# Polar metabolites in vehicle-treated human SEM leukemia cells expressing RFP

SEM is a human B-cell acute lymphoblastic leukemia cell line. Here it carries a red fluorescent protein construct as a control for an overexpression experiment, and it was cultured for 14 days with vehicle only. Polar metabolites were extracted from cell pellets and measured by targeted HILIC LC-MS. Glutathione was captured by derivatization with Ellman's reagent.

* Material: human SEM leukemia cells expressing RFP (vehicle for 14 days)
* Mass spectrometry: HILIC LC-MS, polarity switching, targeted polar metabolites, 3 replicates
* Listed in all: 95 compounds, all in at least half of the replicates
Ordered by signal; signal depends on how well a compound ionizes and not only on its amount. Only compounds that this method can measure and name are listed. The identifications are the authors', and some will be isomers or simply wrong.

Phosphocholine; Glutamine; Proline; Glycerophosphocholine; Asparagine; Arginine; Betaine; Glutamic acid; Isoleucine; Pantothenic acid; Lactic acid; Histidine; Glutathione; Citric acid; ATP; Methionine; Creatine; myo-Inositol; Tyrosine; Taurine; Carnitine; Palmitic acid; S-Adenosylmethionine.
Tryptophan; Threonine; NAD+; Sarcosine; Alanine; Methionine sulfoxide; CAR 2:0; CAR 4:0; GABA; UTP; Pyridoxine; ADP; UDP-GlcNAc; Serine; Creatinine; Ornithine; Hypotaurine; Nicotinamide; Fumaric acid; 2-Oxoglutaric acid; Aspartic acid; Glyceric acid; beta-Alanine.
CTP; 3-Methyl-2-oxovaleric acid; Succinic acid; GTP; Cystathionine; Citrulline; Cysteine; Ureidosuccinic acid; NADH; Lysine; Argininosuccinic acid; Glycerol 3-phosphate; Glycine; Asymmetric dimethylarginine; S-Adenosylhomocysteine; UDP; 5'-Methylthioadenosine; N-Acetylglutamic acid; cis-Aconitic acid; Mannose; CAR 3:0; Acetyl-CoA; NADPH.
Glutathione disulfide; DHAP; Glyceraldehyde 3-phosphate; Uric acid; GDP; Carnosine; dTMP; Fructose 6-phosphate or Glucose 1-phosphate; 3-Phosphoglyceric acid; Dihydroorotic acid; Sedoheptulose 7-phosphate; CDP; FAD; AMP; Phosphocreatine; Fructose 1,6-bisphosphate; Phosphoenolpyruvic acid; Phosphoethanolamine; UMP; NADP+; IMP; GMP; CDP-choline.
Glucose 6-phosphate; CMP; Cytidine.

Phosphocholine and glycerophosphocholine, both intermediates of phosphatidylcholine turnover, rank near the top alongside glutamine, proline and asparagine. Several amino acids are supplied in large amounts by the RPMI culture medium, so their cellular levels partly reflect uptake.